SRP14, Signal recognition particle 14 kDa protein in Macaca fascicularis [Q4R5C7]

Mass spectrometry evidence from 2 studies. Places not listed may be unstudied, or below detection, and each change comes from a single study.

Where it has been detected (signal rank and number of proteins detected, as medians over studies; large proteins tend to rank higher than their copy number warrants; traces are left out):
cerebral cortex | rank 2100 of 5300 (1 study)
spinal cord | rank 2100 of 5200 (1 study)
liver | rank 2000 of 4300 (1 study)